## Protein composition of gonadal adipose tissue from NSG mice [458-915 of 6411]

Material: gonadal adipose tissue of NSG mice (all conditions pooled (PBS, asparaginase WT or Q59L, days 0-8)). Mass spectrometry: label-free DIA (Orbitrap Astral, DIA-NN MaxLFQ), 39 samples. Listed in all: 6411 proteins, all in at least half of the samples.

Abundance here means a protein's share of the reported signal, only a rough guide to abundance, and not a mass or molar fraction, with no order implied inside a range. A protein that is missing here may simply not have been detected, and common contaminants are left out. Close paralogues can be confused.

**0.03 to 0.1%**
* Abcd2 ATP-binding cassette sub-family D member 2
* Acat3 Acetyl-Coenzyme A acetyltransferase 3
* Acly ATP-citrate synthase
* Acot2 Acyl-coenzyme A thioesterase 2, mitochondrial
* Actr3 Actin-related protein 3
* Acyp2 Acylphosphatase-2
* Ahcy Adenosylhomocysteinase
* Aifm1 Apoptosis-inducing factor 1, mitochondrial
* Anp32a Acidic leucine-rich nuclear phosphoprotein 32 family member A
* Aoc1 Diamine oxidase [copper-containing]
* Apoa2 Apolipoprotein A-II
* Aspn Asporin
* Atic Bifunctional purine biosynthesis protein ATIC
* Azgp1 Zinc-alpha-2-glycoprotein
* Bphl Serine hydrolase BPHL
* C1qbp Complement component 1 Q subcomponent-binding protein, mitochondrial
* Cald1 Caldesmon 1
* Canx Calnexin
* Capns1 Calpain small subunit 1
* Capzb F-actin-capping protein subunit beta
* Cisd1 CDGSH iron-sulfur domain-containing protein 1
* Clu Clusterin
* Col5a3 Collagen type V alpha 3 chain
* Comt Catechol O-methyltransferase
* Cttn Src substrate cortactin
* Ddost Dolichyl-diphosphooligosaccharide--protein glycosyltransferase 48 kDa subunit
* Ddx3y ATP-dependent RNA helicase DDX3Y
* Dhrs4 Dehydrogenase/reductase SDR family member 4
* Dlst Dihydrolipoyllysine-residue succinyltransferase component of 2-oxoglutarate dehydrogenase complex, mitochondrial
* Dpt Dermatopontin
* Eci2 Enoyl-CoA delta isomerase 2
* Eef1g Elongation factor 1-gamma
* Ephx1 Epoxide hydrolase 1
* Erp29 Endoplasmic reticulum resident protein 29
* Fbln5 Fibulin-5
* Fmo1 Flavin-containing monooxygenase 1
* Fus RNA-binding protein FUS
* Glod4 Glyoxalase domain-containing protein 4
* Gpx4 Phospholipid hydroperoxide glutathione peroxidase GPX4
* Gstt2 Glutathione S-transferase theta-2
* Hebp1 Heme-binding protein 1
* Hint2 Adenosine 5'-monophosphoramidase HINT2
* Hnrnpm Heterogeneous nuclear ribonucleoprotein M
* Hspa4 Heat shock 70 kDa protein 4
* Idh3b Isocitrate dehydrogenase [NAD] subunit, mitochondrial
* Ilk Scaffold protein ILK
* Impa1 Inositol monophosphatase 1
* Itgb1 Integrin beta-1
* Lamb2 Laminin subunit beta-2
* Lin7c Protein lin-7 homolog C
* Lmnb1 Lamin-B1
* Macroh2a1 Core histone macro-H2A.1
* Mccc1 Methylcrotonoyl-CoA carboxylase subunit alpha, mitochondrial
* Mmut Methylmalonyl-CoA mutase, mitochondrial
* Msra Mitochondrial peptide methionine sulfoxide reductase
* Naca Nascent polypeptide-associated complex subunit alpha, muscle-specific form
* Nampt Nicotinamide phosphoribosyltransferase
* Napa Alpha-soluble NSF attachment protein
* Ndufa9 NADH dehydrogenase [ubiquinone] 1 alpha subcomplex subunit 9, mitochondrial
* Ndufb10 NADH dehydrogenase [ubiquinone] 1 beta subcomplex subunit 10
* Ndufs8 NADH dehydrogenase [ubiquinone] iron-sulfur protein 8, mitochondrial
* Ndufv1 NADH dehydrogenase [ubiquinone] flavoprotein 1, mitochondrial
* Nptn Neuroplastin
* Nucb1 Nucleobindin-1
* Oplah 5-oxoprolinase
* Prkar2b cAMP-dependent protein kinase type II-beta regulatory subunit
* Prkcsh Glucosidase 2 subunit beta
* Psma1 Proteasome subunit alpha type-1
* Psmb2 Proteasome subunit beta type-2
* Ptpa Serine/threonine-protein phosphatase 2A activator
* Rab33b Ras-related protein Rab-33B
* Rab5a Ras-related protein Rab-5A
* Rab7a Ras-related protein Rab-7a
* Rpl12 Large ribosomal subunit protein uL11
* Rpl13a Large ribosomal subunit protein uL13
* Rpl15 Large ribosomal subunit protein eL15
* Rpl4 Large ribosomal subunit protein uL4
* Rplp0 Large ribosomal subunit protein uL10
* Rps8 Small ribosomal subunit protein eS8
* Rsu1 Ras suppressor protein 1
* Sacm1l Phosphatidylinositol-3-phosphatase SAC1
* Sars1 Serine--tRNA ligase, cytoplasmic
* Scd1 Acyl-CoA desaturase 1
* Serpinc1 Antithrombin-III
* Set Protein SET
* Slc25a10 Mitochondrial dicarboxylate carrier
* Sorbs1 Sorbin and SH3 domain-containing protein 1
* Steap4 Metalloreductase STEAP4
* Sucla2 Succinate--CoA ligase [ADP-forming] subunit beta, mitochondrial
* Tln1 Talin-1
* Tpm3-rs7 Tropomyosin 3, related sequence 7
* Tpm4 Tropomyosin alpha-4 chain
* Txnl1 Thioredoxin-like protein 1
* Ube2l3 Ubiquitin-conjugating enzyme E2 L3
* Ube2v2 Ubiquitin-conjugating enzyme E2 variant 2
* Vat1 Synaptic vesicle membrane protein VAT-1 homolog
* Vps26a Vacuolar protein sorting-associated protein 26A
* Vps35 Vacuolar protein sorting-associated protein 35
* Vtn Vitronectin

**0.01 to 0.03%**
* Aars1 Alanine--tRNA ligase, cytoplasmic
* Abhd14b Putative protein-lysine deacylase ABHD14B
* Acaca Acetyl-CoA carboxylase 1
* Acad9 Complex I assembly factor ACAD9, mitochondrial
* Acadsb Short/branched chain specific acyl-CoA dehydrogenase, mitochondrial
* Acp1 Low molecular weight phosphotyrosine protein phosphatase
* Acp5 Tartrate-resistant acid phosphatase type 5
* Adhfe1 Hydroxyacid-oxoacid transhydrogenase, mitochondrial
* Adi1 Acireductone dioxygenase
* Ahnak2 AHNAK nucleoprotein 2
* Aifm2 Ferroptosis suppressor protein 1
* Ak1 Adenylate kinase isoenzyme 1
* Ak3 GTP:AMP phosphotransferase AK3, mitochondrial
* Akap12 A-kinase anchor protein 12
* Akr1b1 Aldo-keto reductase family 1 member B1
* Akr1b10 aldose reductase
* Aldh3b1 Aldehyde dehydrogenase family 3 member B1
* Anp32b Acidic leucine-rich nuclear phosphoprotein 32 family member B
* Anxa7 Annexin A7
* Ap1b1 AP-1 complex subunit beta-1
* Ap2a1 AP-2 complex subunit alpha-1
* Ap2m1 AP-2 complex subunit mu
* Apcs Serum amyloid P-component
* Apeh Acylamino-acid-releasing enzyme
* Apoh Beta-2-glycoprotein 1
* Arl1 ADP-ribosylation factor-like protein 1
* Arpc1b Actin-related protein 2/3 complex subunit 1B
* Arpc2 Actin-related protein 2/3 complex subunit 2
* Arpc5 Actin-related protein 2/3 complex subunit 5
* Art3 Ecto-ADP-ribosyltransferase 3
* Asah1 Acid ceramidase
* Asns Asparagine synthetase [glutamine-hydrolyzing]
* Aspa Aspartoacylase
* Asph Aspartyl/asparaginyl beta-hydroxylase
* Atp1a1 Sodium/potassium-transporting ATPase subunit alpha-1
* Atp1a2 Sodium/potassium-transporting ATPase subunit alpha-2
* Atp2a2 Sarcoplasmic/endoplasmic reticulum calcium ATPase 2
* Atp6v1a V-type proton ATPase catalytic subunit A
* Atp6v1b2 V-type proton ATPase subunit B, brain isoform
* Atp6v1e1 V-type proton ATPase subunit E 1
* Bag3 BAG family molecular chaperone regulator 3
* Bcam Basal cell adhesion molecule
* Blvra Biliverdin reductase A
* Ca4 Carbonic anhydrase 4
* Calu Calumenin
* Cap1 Adenylyl cyclase-associated protein 1
* Capn2 Calpain-2 catalytic subunit
* Capza1 F-actin-capping protein subunit alpha-1
* Cast Calpastatin
* Cbr3 Carbonyl reductase [NADPH] 3
* Cct3 T-complex protein 1 subunit gamma
* Cct4 T-complex protein 1 subunit delta
* Cct6a T-complex protein 1 subunit zeta
* Cct7 T-complex protein 1 subunit eta
* Cct8 T-complex protein 1 subunit theta
* Cdh13 Cadherin-13
* Ces1b Carboxylic ester hydrolase
* Cfb Complement factor B
* Cfd Complement factor D
* Cfh Complement factor H
* Chchd2 Coiled-coil-helix-coiled-coil-helix domain-containing protein 2
* Chchd3 MICOS complex subunit Mic19
* Chd9 Chromodomain-helicase-DNA-binding protein 9
* Clic1 Chloride intracellular channel protein 1
* Clic4 Chloride intracellular channel protein 4
* Clta Clathrin light chain A
* Cltb Clathrin light chain B
* Cnpy2 Protein canopy homolog 2
* Coasy Bifunctional coenzyme A synthase
* Col4a1 Collagen alpha-1(IV) chain
* Copa Coatomer subunit alpha
* Copb2 Coatomer subunit beta'
* Cope Coatomer subunit epsilon
* Cops7a COP9 signalosome complex subunit 7a
* Copz1 Coatomer subunit zeta-1
* Cotl1 Coactosin-like protein
* Cpne3 Copine-3
* Cpq Carboxypeptidase Q
* Csrp1 Cysteine and glycine-rich protein 1
* Cst3 Cystatin-C
* Ctsz Cathepsin Z
* Cyb5b Cytochrome b5 type B
* Cyc1 Cytochrome c1, heme protein, mitochondrial
* Cygb Cytoglobin
* Cyp4b1 Cytochrome P450 4B1
* Dars1 Aspartate--tRNA ligase, cytoplasmic
* Dctn2 Dynactin subunit 2
* Ddah1 N(G),N(G)-dimethylarginine dimethylaminohydrolase 1
* Ddah2 Putative hydrolase DDAH2
* Ddb1 DNA damage-binding protein 1
* Ddx17 Probable ATP-dependent RNA helicase DDX17
* Ddx39b Spliceosome RNA helicase Ddx39b
* Ddx5 Probable ATP-dependent RNA helicase DDX5
* Des Desmin
* Dguok Deoxyguanosine kinase, mitochondrial
* Dhrs7 Dehydrogenase/reductase SDR family member 7
* Dhrs7b Dehydrogenase/reductase SDR family member 7B
* Dnaja2 DnaJ homolog subfamily A member 2
* Dnajc3 DnaJ homolog subfamily C member 3
* Dnpep Aspartyl aminopeptidase
* Dpep1 Dipeptidase 1
* Ech1 Delta(3,5)-Delta(2,4)-dienoyl-CoA isomerase, mitochondrial
* Eef1b Elongation factor 1-beta
* Ehd4 EH domain-containing protein 4
* Ehhadh Peroxisomal bifunctional enzyme
* Eif2s1 Eukaryotic translation initiation factor 2 subunit 1
* Eif3j1/Eif3j2 Eukaryotic translation initiation factor 3 subunit J-A
* Eif4a2 Eukaryotic initiation factor 4A-II
* Eif4b Eukaryotic translation initiation factor 4B
* Eif4e Eukaryotic translation initiation factor 4E
* Eif5 Eukaryotic translation initiation factor 5
* Eif5a Eukaryotic translation initiation factor 5A-1
* Eif6 Eukaryotic translation initiation factor 6
* Elob Elongin-B
* Emc2 ER membrane protein complex subunit 2
* Enpep Glutamyl aminopeptidase
* Erlin2 Erlin-2
* Ewsr1 RNA-binding protein EWS
* F2 Prothrombin
* Fbl rRNA 2'-O-methyltransferase fibrillarin
* Fhl1 Four and a half LIM domains protein 1
* Fitm2 Acyl-coenzyme A diphosphatase FITM2
* Flnb Filamin-B
* Fn1 Fibronectin
* Fscn1 Fascin
* Gale UDP-glucose 4-epimerase
* Gatd3 Glutamine amidotransferase-like class 1 domain-containing protein 3, mitochondrial
* Gbe1 1,4-alpha-glucan-branching enzyme
* Gdi1 Rab GDP dissociation inhibitor alpha
* Get3 ATPase GET3
* Gimap4 GTPase IMAP family member 4
* Gna11 Guanine nucleotide-binding protein subunit alpha-11
* Gnai2 Guanine nucleotide-binding protein G(i) subunit alpha-2
* Gnpat Dihydroxyacetone phosphate acyltransferase
* Got2 Aspartate aminotransferase, mitochondrial
* Grpel1 GrpE protein homolog 1, mitochondrial
* Gsr Glutathione reductase, mitochondrial
* Gsta4 Glutathione S-transferase A4
* Gstm5 Glutathione S-transferase Mu 5
* Gstt1 Glutathione S-transferase theta-1
* H2-K1 H-2 class I histocompatibility antigen, K-B alpha chain
* H2-Q10 H-2 class I histocompatibility antigen, Q10 alpha chain
* H2-T3 H-2 class I histocompatibility antigen, TLA(B) alpha chain
* Hacd2 Very-long-chain (3R)-3-hydroxyacyl-CoA dehydratase 2
* Hdgf Hepatoma-derived growth factor
* Hdhd2 Haloacid dehalogenase-like hydrolase domain-containing protein 2
* Hdlbp Vigilin
* Hnrnpc Heterogeneous nuclear ribonucleoproteins C1/C2
* Hnrnpf Heterogeneous nuclear ribonucleoprotein F
* Hnrnph1 Heterogeneous nuclear ribonucleoprotein H
* Hnrnpl Heterogeneous nuclear ribonucleoprotein L
* Hnrnpu Heterogeneous nuclear ribonucleoprotein U
* Hrg Histidine-rich glycoprotein
* Hsd11b1 11-beta-hydroxysteroid dehydrogenase 1
* Hsd17b8 (3R)-3-hydroxyacyl-CoA dehydrogenase
* Hyou1 Hypoxia up-regulated protein 1
* Iah1 Isoamyl acetate-hydrolyzing esterase 1 homolog
* Iars2 Isoleucine--tRNA ligase, mitochondrial
* Idh3g Isocitrate dehydrogenase [NAD] subunit gamma 1, mitochondrial
* Inmt Indolethylamine N-methyltransferase
* Isoc1 Isochorismatase domain-containing protein 1
* Itga7 Integrin alpha-7
* Itih3 Inter-alpha-trypsin inhibitor heavy chain H3
* Itih4 Inter alpha-trypsin inhibitor, heavy chain 4
* Itih5 Inter-alpha-trypsin inhibitor heavy chain H5
* Khsrp Far upstream element-binding protein 2
* Klc4 Kinesin light chain 4
* Kpnb1 Importin subunit beta-1
* Krt8 Keratin, type II cytoskeletal 8
* L3hypdh Trans-L-3-hydroxyproline dehydratase
* Lama2 Laminin subunit alpha-2
* Lamp1 Lysosome-associated membrane glycoprotein 1
* Lamp2 Lysosome-associated membrane glycoprotein 2
* Lap3 Cytosol aminopeptidase
* Lmnb2 Lamin-B2
* Lpl Lipoprotein lipase
* Lrp1 Prolow-density lipoprotein receptor-related protein 1
* Lrrc59 Leucine-rich repeat-containing protein 59
* Lta4h Leukotriene A-4 hydrolase
* Lypla1 Acyl-protein thioesterase 1
* Lzic Protein LZIC
* Maoa Amine oxidase [flavin-containing] A
* Maob Amine oxidase [flavin-containing] B
* Map4 Microtubule-associated protein 4
* Mat2a S-adenosylmethionine synthase isoform type-2
* Mbp Myelin basic protein
* Mpp1 55 kDa erythrocyte membrane protein
* Mpst 3-mercaptopyruvate sulfurtransferase
* Mrpl12 Large ribosomal subunit protein bL12m
* Mvp Major vault protein
* Mydgf Myeloid-derived growth factor
* Myo1d Unconventional myosin-Id
* Naga Alpha-N-acetylgalactosaminidase
* Nans N-acetylneuraminate-9-phosphate synthase
* Nap1l4 Nucleosome assembly protein 1-like 4
* Naxe NAD(P)H-hydrate epimerase
* Ndufa11 NADH dehydrogenase [ubiquinone] 1 alpha subcomplex subunit 11
* Ndufa12 NADH dehydrogenase [ubiquinone] 1 alpha subcomplex subunit 12
* Ndufa6 NADH dehydrogenase [ubiquinone] 1 alpha subcomplex subunit 6
* Ndufa7 NADH dehydrogenase [ubiquinone] 1 alpha subcomplex subunit 7
* Ndufa8 NADH dehydrogenase [ubiquinone] 1 alpha subcomplex subunit 8
* Ndufab1 Acyl carrier protein, mitochondrial
* Ndufb3 NADH dehydrogenase [ubiquinone] 1 beta subcomplex subunit 3
* Ndufb5 NADH dehydrogenase [ubiquinone] 1 beta subcomplex subunit 5, mitochondrial
* Ndufb6 NADH dehydrogenase [ubiquinone] 1 beta subcomplex subunit 6
* Ndufb8 NADH dehydrogenase [ubiquinone] 1 beta subcomplex subunit 8, mitochondrial
* Ndufb9 NADH dehydrogenase [ubiquinone] 1 beta subcomplex subunit 9
* Ndufc2 NADH dehydrogenase [ubiquinone] 1 subunit C2
* Ndufs7 NADH dehydrogenase [ubiquinone] iron-sulfur protein 7, mitochondrial
* Nnmt Nicotinamide N-methyltransferase
* Nono Non-POU domain-containing octamer-binding protein
* Npepps Puromycin-sensitive aminopeptidase
* Nsdhl Sterol-4-alpha-carboxylate 3-dehydrogenase, decarboxylating
* Nudc Nuclear migration protein nudC
* Nudt7 Peroxisomal coenzyme A diphosphatase NUDT7
* Ola1 Obg-like ATPase 1
* Pa2g4 Proliferation-associated protein 2G4
* Pabpc1 Polyadenylate-binding protein 1
* Pacsin2 Protein kinase C and casein kinase substrate in neurons protein 2
* Pafah1b1 Platelet-activating factor acetylhydrolase IB subunit beta
* Pafah1b2 Platelet-activating factor acetylhydrolase IB subunit alpha2
* Palm Paralemmin-1
* Pcbp2 Poly(rC)-binding protein 2
* Pdhx Pyruvate dehydrogenase protein X component, mitochondrial
* Pdia6 Protein disulfide-isomerase A6
* Pdlim1 PDZ and LIM domain protein 1
* Pdlim5 PDZ and LIM domain protein 5
* Pdxk Pyridoxal kinase
* Pex19 Peroxisomal biogenesis factor 19
* Pfkl ATP-dependent 6-phosphofructokinase, liver type
* Pgp Glycerol-3-phosphate phosphatase
* Pgrmc1 Membrane-associated progesterone receptor component 1
* Pgrmc2 Membrane-associated progesterone receptor component 2
* Plec Plectin
* Plg Plasminogen
* Pls3 Plastin-3
* Pnpla2 Patatin-like phospholipase domain-containing protein 2
* Ppl Periplakin
* Ppm1a Protein phosphatase 1A
* Ppm1b Protein phosphatase 1B
* Ppp1ca Serine/threonine-protein phosphatase PP1-alpha catalytic subunit
* Ppp1cb Serine/threonine-protein phosphatase PP1-beta catalytic subunit
* Ppp2r5a Serine/threonine-protein phosphatase 2A 56 kDa regulatory subunit alpha isoform
* Prkaca cAMP-dependent protein kinase catalytic subunit alpha
* Prkar2a cAMP-dependent protein kinase type II-alpha regulatory subunit
* Psma2 Proteasome subunit alpha type-2
* Psmb3 Proteasome subunit beta type-3
* Psmb5 Proteasome subunit beta type-5
* Psmc2 26S proteasome regulatory subunit 7
* Psmc3 26S proteasome regulatory subunit 6A
* Psmc4 26S proteasome regulatory subunit 6B
* Psmc5 26S proteasome regulatory subunit 8
* Psmd14 26S proteasome non-ATPase regulatory subunit 14
* Psmd2 26S proteasome non-ATPase regulatory subunit 2
* Ptbp1 Polypyrimidine tract-binding protein 1
* Pura Transcriptional activator protein Pur-alpha
* Qdpr Dihydropteridine reductase
* Rab14 Ras-related protein Rab-14
* Rab18 Ras-related protein Rab-18
* Rab2a Ras-related protein Rab-2A
* Rab5b Ras-related protein Rab-5B
* Rab5c Ras-related protein Rab-5C
* Rab6a Ras-related protein Rab-6A
* Rad23b UV excision repair protein RAD23 homolog B
* Rap1b Ras-related protein Rap-1b
* Rbbp9 Serine hydrolase RBBP9
* Rbp7 Retinoid-binding protein 7
* Rdx Radixin
* Reep6 Receptor expression-enhancing protein 6
* Retsat All-trans-retinol 13,14-reductase
* Rmdn3 Regulator of microtubule dynamics protein 3
* Rnpep Aminopeptidase B
* Rpl10a Large ribosomal subunit protein uL1
* Rpl21 Large ribosomal subunit protein eL21
* Rpl24 Large ribosomal subunit protein eL24
* Rpl26 Large ribosomal subunit protein uL24
* Rpl27 Large ribosomal subunit protein eL27
* Rpl28 Large ribosomal subunit protein eL28
* Rpl3 Large ribosomal subunit protein uL3
* Rpl35 Large ribosomal subunit protein uL29
* Rpl38 Large ribosomal subunit protein eL38
* Rpl5 Large ribosomal subunit protein uL18
* Rpl7 Large ribosomal subunit protein uL30
* Rpl8 Large ribosomal subunit protein uL2
* Rpl9 Large ribosomal subunit protein uL6
* Rpn1 Dolichyl-diphosphooligosaccharide--protein glycosyltransferase subunit 1
* Rpn2 Dolichyl-diphosphooligosaccharide--protein glycosyltransferase subunit 2
* Rps13 Small ribosomal subunit protein uS15
* Rps19 Small ribosomal subunit protein eS19
* Rps23 Small ribosomal subunit protein uS12
* Rps4x Small ribosomal subunit protein eS4
* Rps6 Small ribosomal subunit protein eS6
* Rps7 Small ribosomal subunit protein eS7
* Rras Ras-related protein R-Ras
* Rrbp1 Ribosome-binding protein 1
* Rtl1 Retrotransposon-like protein 1
* Rtn4 Reticulon-4
* Sec11a Signal peptidase complex catalytic subunit SEC11A
* Sec22b Vesicle-trafficking protein SEC22b
* Septin11 Septin-11
* Septin7 Septin-7
* Serpina1d Alpha-1-antitrypsin 1-4
* Serpinf2 Alpha-2-antiplasmin
* Serping1 Plasma protease C1 inhibitor
* Sfpq Splicing factor, proline- and glutamine-rich
* Sfxn1 Sideroflexin-1
* Sgcd Delta-sarcoglycan
* Sgta Small glutamine-rich tetratricopeptide repeat-containing protein alpha
* Sh3bgrl3 SH3 domain-binding glutamic acid-rich-like protein 3
* Sh3glb1 Endophilin-B1
* Sh3glb2 Endophilin-B2
* Skp1 S-phase kinase-associated protein 1
* Slc25a11 Mitochondrial 2-oxoglutarate/malate carrier protein
* Slc3a2 Amino acid transporter heavy chain SLC3A2
* Slc4a1 Band 3 anion transport protein
* Snd1 Staphylococcal nuclease domain-containing protein 1
* Snrnp70 U1 small nuclear ribonucleoprotein 70 kDa
* Snrpd3 Small nuclear ribonucleoprotein Sm D3
* Sntb1 Beta-1-syntrophin
* Snx2 Sorting nexin-2
* Sorbs2 Sorbin and SH3 domain-containing protein 2
* Sptbn2 Spectrin beta chain
* Sqor Sulfide:quinone oxidoreductase, mitochondrial
* Srsf1 Serine/arginine-rich splicing factor 1
* Srsf6 Serine/arginine-rich splicing factor 6
* Ssr1 Translocon-associated protein subunit alpha
* Sub1 Activated RNA polymerase II transcriptional coactivator p15
* Suclg1 Succinate--CoA ligase [ADP/GDP-forming] subunit alpha, mitochondrial
* Sumo2 Small ubiquitin-related modifier 2
* Surf4 Surfeit locus protein 4
* Svs4 Seminal vesicle secretory protein 4
* Syncrip Heterogeneous nuclear ribonucleoprotein Q
* Tcp1 T-complex protein 1 subunit alpha
* Tf Serotransferrin
* Thrsp Thyroid hormone-inducible hepatic protein
* Timm13 Mitochondrial import inner membrane translocase subunit Tim13
* Tmed10 Transmembrane emp24 domain-containing protein 10
* Tmem109 Voltage-gated monoatomic cation channel TMEM109
* Tmem120a Transmembrane protein 120A
* Tnks1bp1 182 kDa tankyrase-1-binding protein
* Tns1 Tensin-1
* Tomm22 Mitochondrial import receptor subunit TOM22 homolog
* Tpd52l2 Tumor protein D54
* Trap1 Heat shock protein 75 kDa, mitochondrial
* Trappc3 Trafficking protein particle complex subunit 3
* Trim28 Transcription intermediary factor 1-beta
* Tsn Translin
* Tubb2a Tubulin beta-2A chain
* Txndc5 Thioredoxin domain-containing protein 5
* Ube2k Ubiquitin-conjugating enzyme E2 K
* Uggt1 UDP-glucose:glycoprotein glucosyltransferase 1
* Ugp2 UTP--glucose-1-phosphate uridylyltransferase
* Upk3b Uroplakin-3b
* Uqcrb Cytochrome b-c1 complex subunit 7
* Utrn Utrophin
* Vapa Vesicle-associated membrane protein-associated protein A
* Vdac3 Non-selective voltage-gated ion channel VDAC3
* Vps13c Intermembrane lipid transfer protein VPS13C
* Zyx Zyxin